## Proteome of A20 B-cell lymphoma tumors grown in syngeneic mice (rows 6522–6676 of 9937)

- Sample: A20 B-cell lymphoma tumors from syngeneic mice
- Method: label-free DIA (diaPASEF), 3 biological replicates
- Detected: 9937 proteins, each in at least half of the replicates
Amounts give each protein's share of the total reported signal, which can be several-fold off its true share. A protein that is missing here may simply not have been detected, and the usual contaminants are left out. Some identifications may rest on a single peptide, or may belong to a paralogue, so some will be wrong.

| Rank | Gene name | Accession | Name | Share (ppm) | Detected in |
| --- | --- | --- | --- | --- | --- |
| 6522 | Rad18 | Q9QXK2 | E3 ubiquitin-protein ligase RAD18 | 6.4 | 3/3 |
| 6523 | Cd5 | P13379 | T-cell surface glycoprotein CD5 | 6.4 | 3/3 |
| 6524 | App | P12023 | Amyloid-beta precursor protein | 6.4 | 3/3 |
| 6525 | Whr1 | Q9JHN8 | Winged helix repair factor 1 | 6.4 | 3/3 |
| 6526 | Foxj3 | Q8BUR3 | Forkhead box protein J3 | 6.4 | 3/3 |
| 6527 | Plekha1 | Q8BUL6 | Pleckstrin homology domain-containing family A member 1 | 6.4 | 3/3 |
| 6528 | Nmes1 | Q810Q5 | Normal mucosa of esophagus-specific gene 1 protein | 6.4 | 3/3 |
| 6529 | Kank2 | Q8BX02 | KN motif and ankyrin repeat domain-containing protein 2 | 6.4 | 3/3 |
| 6530 | Kmt2b | O08550 | Histone-lysine N-methyltransferase 2B | 6.4 | 3/3 |
| 6531 | Plxna3 | P70208 | Plexin-A3 | 6.4 | 3/3 |
| 6532 | Etv6 | P97360 | Transcription factor ETV6 | 6.4 | 3/3 |
| 6533 | Ccnb2 | P30276 | G2/mitotic-specific cyclin-B2 | 6.4 | 3/3 |
| 6534 | Lin37 | Q9D8N6 | Protein lin-37 homolog | 6.4 | 3/3 |
| 6535 | Oasl1 | Q8VI94 | 2'-5'-oligoadenylate synthase-like protein 1 | 6.4 | 3/3 |
| 6536 | Apcs | P12246 | Serum amyloid P-component | 6.4 | 3/3 |
| 6537 | Lyrm7 | Q9DA03 | Complex III assembly factor LYRM7 | 6.4 | 3/3 |
| 6538 | Rab3ip | Q68EF0 | Rab-3A-interacting protein | 6.4 | 3/3 |
| 6539 | Dgat1 | Q9Z2A7 | Diacylglycerol O-acyltransferase 1 | 6.4 | 3/3 |
| 6540 | Gtf2h1 | Q9DBA9 | General transcription factor IIH subunit 1 | 6.4 | 3/3 |
| 6541 | Ppp1r14b | Q62084 | Protein phosphatase 1 regulatory subunit 14B | 6.4 | 3/3 |
| 6542 | Htra1 | Q9R118 | Serine protease HTRA1 | 6.4 | 3/3 |
| 6543 | Nfic | P70255 | Nuclear factor 1 C-type | 6.4 | 3/3 |
| 6544 | Agap1 | Q8BXK8 | Arf-GAP with GTPase, ANK repeat and PH domain-containing protein 1 | 6.4 | 3/3 |
| 6545 | Hacl1 | Q9QXE0 | 2-hydroxyacyl-CoA lyase 1 | 6.3 | 3/3 |
| 6546 | Mtbp | Q8BJS8 | Mdm2-binding protein | 6.3 | 3/3 |
| 6547 | Wdr62 | Q3U3T8 | WD repeat-containing protein 62 | 6.3 | 3/3 |
| 6548 | Adap2 | Q8R2V5 | Arf-GAP with dual PH domain-containing protein 2 | 6.3 | 3/3 |
| 6549 | Zcchc4 | Q8BKW4 | rRNA N(6)-adenosine-methyltransferase ZCCHC4 | 6.3 | 3/3 |
| 6550 | Bcar1 | Q61140 | Breast cancer anti-estrogen resistance protein 1 | 6.3 | 3/3 |
| 6551 | Sh2b1 | Q91ZM2 | SH2B adapter protein 1 | 6.3 | 3/3 |
| 6552 | Cenpn | Q9CZW2 | Centromere protein N | 6.3 | 3/3 |
| 6553 | Traf3ip2 | Q8N7N6 | E3 ubiquitin ligase TRAF3IP2 | 6.3 | 3/3 |
| 6554 | Nkiras2 | Q9CR56 | NF-kappa-B inhibitor-interacting Ras-like protein 2 | 6.3 | 3/3 |
| 6555 | Zcchc2 | Q69ZB8 | Zinc finger CCHC domain-containing protein 2 | 6.3 | 3/3 |
| 6556 | Bnip3 | O55003 | BCL2/adenovirus E1B 19 kDa protein-interacting protein 3 | 6.3 | 3/3 |
| 6557 | Eno2 | P17183 | Gamma-enolase | 6.3 | 3/3 |
| 6558 | Ddah1 | Q9CWS0 | N(G),N(G)-dimethylarginine dimethylaminohydrolase 1 | 6.3 | 3/3 |
| 6559 | Shprh | Q7TPQ3 | E3 ubiquitin-protein ligase SHPRH | 6.3 | 3/3 |
| 6560 | Znf516 | Q7TSH3 | Zinc finger protein 516 | 6.3 | 3/3 |
| 6561 | Habp2 | Q8K0D2 | Factor VII-activating protease | 6.3 | 3/3 |
| 6562 | Dpp4 | P28843 | Dipeptidyl peptidase 4 | 6.2 | 3/3 |
| 6563 | Dhx32 | Q8BZS9 | Putative pre-mRNA-splicing factor ATP-dependent RNA helicase DHX32 | 6.2 | 3/3 |
| 6564 | Bcar3 | Q9QZK2 | Breast cancer anti-estrogen resistance protein 3 homolog | 6.2 | 3/3 |
| 6565 | Smn1 | P97801 | Survival motor neuron protein | 6.2 | 3/3 |
| 6566 | Wdr24 | Q8CFJ9 | GATOR2 complex protein WDR24 | 6.2 | 3/3 |
| 6567 | Nin | Q61043 | Ninein | 6.2 | 3/3 |
| 6568 | Alox15 | P39654 | Polyunsaturated fatty acid lipoxygenase ALOX15 | 6.2 | 3/3 |
| 6569 | Upp2 | Q8CGR7 | Uridine phosphorylase 2 | 6.2 | 2/3 |
| 6570 | Pclaf | Q9CQX4 | PCNA-associated factor | 6.2 | 3/3 |
| 6571 | Cnnm2 | Q3TWN3 | Metal transporter CNNM2 | 6.2 | 3/3 |
| 6572 | Dennd1c | Q8CFK6 | DENN domain-containing protein 1C | 6.2 | 3/3 |
| 6573 | Sidt2 | Q8CIF6 | SID1 transmembrane family member 2 | 6.2 | 3/3 |
| 6574 | Cd3d | P04235 | T-cell surface glycoprotein CD3 delta chain | 6.2 | 3/3 |
| 6575 | Lyrm9 | Q3UN90 | LYR motif-containing protein 9 | 6.2 | 3/3 |
| 6576 | Elovl5 | Q8BHI7 | Very long chain fatty acid elongase 5 | 6.2 | 3/3 |
| 6577 | Cmip | Q9D486 | C-Maf-inducing protein | 6.2 | 3/3 |
| 6578 | Csrp2 | P97314 | Cysteine and glycine-rich protein 2 | 6.2 | 3/3 |
| 6579 | Recql5 | Q8VID5 | ATP-dependent DNA helicase Q5 | 6.2 | 3/3 |
| 6580 | Ubxn2b | Q0KL01 | UBX domain-containing protein 2B | 6.2 | 3/3 |
| 6581 | Pdcd7 | Q9WTY1 | Programmed cell death protein 7 | 6.2 | 3/3 |
| 6582 | Mindy1 | Q76LS9 | Ubiquitin carboxyl-terminal hydrolase MINDY-1 | 6.2 | 3/3 |
| 6583 | Vsir | Q9D659 | V-type immunoglobulin domain-containing suppressor of T-cell activation | 6.2 | 3/3 |
| 6584 | Tspan33 | Q8R3S2 | Tetraspanin-33 | 6.1 | 3/3 |
| 6585 | Ptges | Q9JM51 | Prostaglandin E synthase | 6.1 | 3/3 |
| 6586 | Crot | Q9DC50 | Peroxisomal carnitine O-octanoyltransferase | 6.1 | 3/3 |
| 6587 | Lrp10 | Q7TQH7 | Low-density lipoprotein receptor-related protein 10 | 6.1 | 3/3 |
| 6588 | Spin4 | Q8K1L2 | Spindlin-4 | 6.1 | 3/3 |
| 6589 | Coq2 | Q66JT7 | 4-hydroxybenzoate polyprenyltransferase, mitochondrial | 6.1 | 3/3 |
| 6590 | Ing1 | Q9QXV3 | Inhibitor of growth protein 1 | 6.1 | 3/3 |
| 6591 | Tmem263 | Q9DAM7 | Transmembrane protein 263 | 6.1 | 3/3 |
| 6592 | Akr1b7 | P21300 | Aldo-keto reductase family 1 member B7 | 6.1 | 3/3 |
| 6593 | Rhd | Q8CF94 | Blood group Rh(D) polypeptide | 6.1 | 3/3 |
| 6594 | Samd9l | Q69Z37 | Sterile alpha motif domain-containing protein 9-like | 6.1 | 3/3 |
| 6595 | Camsap1 | A2AHC3 | Calmodulin-regulated spectrin-associated protein 1 | 6.1 | 3/3 |
| 6596 | Smad5 | P97454 | Mothers against decapentaplegic homolog 5 | 6.1 | 3/3 |
| 6597 | Aptx | Q7TQC5 | Aprataxin | 6.1 | 3/3 |
| 6598 | Pan3 | Q640Q5 | PAN2-PAN3 deadenylation complex subunit Pan3 | 6.1 | 3/3 |
| 6599 | Slc66a1 | Q8C4N4 | Lysosomal amino acid transporter 1 homolog | 6.1 | 3/3 |
| 6600 | Fem1b | Q9Z2G0 | Protein fem-1 homolog B | 6.1 | 3/3 |
| 6601 | Agrn | A2ASQ1 | Agrin | 6.1 | 3/3 |
| 6602 | Prnp | P04925 | Major prion protein | 6.1 | 3/3 |
| 6603 | Ndrg2 | Q9QYG0 | Protein NDRG2 | 6.1 | 3/3 |
| 6604 | Natd1 | Q9DBW3 | Protein NATD1 | 6.1 | 3/3 |
| 6605 | Sharpin | Q91WA6 | Sharpin | 6.1 | 3/3 |
| 6606 | Sik2 | Q8CFH6 | Serine/threonine-protein kinase SIK2 | 6.1 | 3/3 |
| 6607 | Mocs1 | Q5RKZ7 | Molybdenum cofactor biosynthesis protein 1 | 6.1 | 3/3 |
| 6608 | Lrrc8b | Q5DU41 | Volume-regulated anion channel subunit LRRC8B | 6.1 | 3/3 |
| 6609 | Rbfox2 | Q8BP71 | RNA binding protein fox-1 homolog 2 | 6.1 | 3/3 |
| 6610 | Birc2 | Q62210 | Baculoviral IAP repeat-containing protein 2 | 6.1 | 3/3 |
| 6611 | Cox4i2 | Q91W29 | Cytochrome c oxidase subunit 4 isoform 2, mitochondrial | 6 | 3/3 |
| 6612 | Tlr2 | Q9QUN7 | Toll-like receptor 2 | 6 | 3/3 |
| 6613 | Kctd5 | Q8VC57 | BTB/POZ domain-containing protein KCTD5 | 6 | 3/3 |
| 6614 | Snx25 | Q3ZT31 | Sorting nexin-25 | 6 | 3/3 |
| 6615 | Wrap53 | Q8VC51 | Telomerase Cajal body protein 1 | 6 | 3/3 |
| 6616 | Trim26 | Q99PN3 | Tripartite motif-containing protein 26 | 6 | 3/3 |
| 6617 | Cnrip1 | Q5M8N0 | CB1 cannabinoid receptor-interacting protein 1 | 6 | 3/3 |
| 6618 | Zhx2 | Q8C0C0 | Zinc fingers and homeoboxes protein 2 | 6 | 3/3 |
| 6619 | Baiap2 | Q8BKX1 | BAR/IMD domain-containing adapter protein 2 | 6 | 3/3 |
| 6620 | Arg1 | Q61176 | Arginase-1 | 6 | 3/3 |
| 6621 | Osbpl2 | Q8BX94 | Oxysterol-binding protein-related protein 2 | 6 | 3/3 |
| 6622 | Tbc1d8b | A3KGB4 | TBC1 domain family member 8B | 6 | 3/3 |
| 6623 | Mettl15 | Q9DCL4 | 12S rRNA N(4)-cytidine methyltransferase METTL15 | 6 | 3/3 |
| 6624 | Nuggc | D3YWJ0 | Nuclear GTPase SLIP-GC | 6 | 3/3 |
| 6625 | Farp2 | Q91VS8 | FERM, ARHGEF and pleckstrin domain-containing protein 2 | 6 | 3/3 |
| 6626 | Kansl3 | A2RSY1 | KAT8 regulatory NSL complex subunit 3 | 6 | 3/3 |
| 6627 | Bnip3l | Q9Z2F7 | BCL2/adenovirus E1B 19 kDa protein-interacting protein 3-like | 6 | 3/3 |
| 6628 | Jade2 | Q6ZQF7 | E3 ubiquitin-protein ligase Jade-2 | 6 | 3/3 |
| 6629 | Ddx59 | Q9DBN9 | Probable ATP-dependent RNA helicase DDX59 | 6 | 3/3 |
| 6630 | Ctbp2 | P56546 | C-terminal-binding protein 2 | 6 | 3/3 |
| 6631 | Slc41a3 | Q921R8 | Solute carrier family 41 member 3 | 6 | 3/3 |
| 6632 | Trim41 | Q5NCC3 | E3 ubiquitin-protein ligase TRIM41 | 6 | 3/3 |
| 6633 | Znf318 | Q99PP2 | Zinc finger protein 318 | 6 | 3/3 |
| 6634 | Ccny | Q8BGU5 | Cyclin-Y | 6 | 3/3 |
| 6635 | Fastkd1 | Q6DI86 | FAST kinase domain-containing protein 1, mitochondrial | 6 | 3/3 |
| 6636 | Znf277 | E9Q6D6 | Zinc finger protein 277 | 6 | 3/3 |
| 6637 | Pigh | Q5M9N4 | Phosphatidylinositol N-acetylglucosaminyltransferase subunit H | 6 | 3/3 |
| 6638 | Lilrb4a | Q64281 | Leukocyte immunoglobulin-like receptor subfamily B member 4A | 6 | 3/3 |
| 6639 | Lto1 | Q8CH62 | Protein LTO1 homolog | 6 | 3/3 |
| 6640 | Bbx | Q8VBW5 | HMG box transcription factor BBX | 6 | 3/3 |
| 6641 | Tjap1 | Q9DCD5 | Tight junction-associated protein 1 | 6 | 3/3 |
| 6642 | Tfb2m | Q3TL26 | Dimethyladenosine transferase 2, mitochondrial | 6 | 3/3 |
| 6643 | Rnf145 | Q5SWK7 | RING finger protein 145 | 6 | 3/3 |
| 6644 | Dock7 | Q8R1A4 | Dedicator of cytokinesis protein 7 | 6 | 3/3 |
| 6645 | Prr14 | Q7TPN9 | Proline-rich protein 14 | 6 | 3/3 |
| 6646 | Lck | P06240 | Proto-oncogene tyrosine-protein kinase LCK | 6 | 3/3 |
| 6647 | Gng3 | P63216 | Guanine nucleotide-binding protein G(I)/G(S)/G(O) subunit gamma-3 | 6 | 3/3 |
| 6648 | Znf280c | Q6P3Y5 | Zinc finger protein 280C | 6 | 3/3 |
| 6649 | Epc1 | Q8C9X6 | Enhancer of polycomb homolog 1 | 5.9 | 3/3 |
| 6650 | Coa8 | Q9CQW7 | Cytochrome c oxidase assembly factor 8 | 5.9 | 3/3 |
| 6651 | Map4k5 | Q8BPM2 | Mitogen-activated protein kinase kinase kinase kinase 5 | 5.9 | 3/3 |
| 6652 | Cep68 | Q8C0D9 | Centrosomal protein of 68 kDa | 5.9 | 3/3 |
| 6653 | Akirin2 | B1AXD8 | Akirin-2 | 5.9 | 3/3 |
| 6654 | Arel1 | Q8CHG5 | Apoptosis-resistant E3 ubiquitin protein ligase 1 | 5.9 | 3/3 |
| 6655 | Stard8 | Q8K031 | StAR-related lipid transfer protein 8 | 5.9 | 3/3 |
| 6656 | Mafb | P54841 | Transcription factor MafB | 5.9 | 3/3 |
| 6657 | Cryl1 | Q99KP3 | Lambda-crystallin homolog | 5.9 | 3/3 |
| 6658 | Plxna2 | P70207 | Plexin-A2 | 5.9 | 3/3 |
| 6659 | Raet1a | O08602 | Retinoic acid early-inducible protein 1-alpha | 5.9 | 3/3 |
| 6660 | Irak4 | Q8R4K2 | Interleukin-1 receptor-associated kinase 4 | 5.9 | 3/3 |
| 6661 | Il1rn | P25085 | Interleukin-1 receptor antagonist protein | 5.9 | 3/3 |
| 6662 | Cutc | Q9D8X1 | Copper homeostasis protein cutC homolog | 5.9 | 3/3 |
| 6663 | Csf1r | P09581 | Macrophage colony-stimulating factor 1 receptor | 5.9 | 3/3 |
| 6664 | Slc25a32 | Q8BMG8 | Solute carrier family 25 member 32 | 5.9 | 3/3 |
| 6665 | Chpf | Q6IQX7 | Chondroitin sulfate synthase 2 | 5.9 | 3/3 |
| 6666 | Eloa | Q8CB77 | Elongin-A | 5.9 | 3/3 |
| 6667 | Sowahc | Q8C0J6 | Ankyrin repeat domain-containing protein SOWAHC | 5.9 | 3/3 |
| 6668 | Insr | P15208 | Insulin receptor | 5.9 | 3/3 |
| 6669 | Gng7 | Q61016 | Guanine nucleotide-binding protein G(I)/G(S)/G(O) subunit gamma-7 | 5.9 | 3/3 |
| 6670 | Ift25 | Q9D6H2 | Intraflagellar transport protein 25 homolog | 5.9 | 3/3 |
| 6671 | Zfand1 | Q8BFR6 | AN1-type zinc finger protein 1 | 5.9 | 3/3 |
| 6672 | Plpp6 | Q9D4F2 | Polyisoprenoid diphosphate/phosphate phosphohydrolase PLPP6 | 5.9 | 3/3 |
| 6673 | Tlr1 | Q9EPQ1 | Toll-like receptor 1 | 5.9 | 3/3 |
| 6674 | Slc35a3 | Q8R1T4 | UDP-N-acetylglucosamine transporter | 5.9 | 3/3 |
| 6675 | Pik3r6 | Q3U6Q4 | Phosphoinositide 3-kinase regulatory subunit 6 | 5.9 | 3/3 |
| 6676 | Ggnbp2 | Q5SV77 | Gametogenetin-binding protein 2 | 5.9 | 3/3 |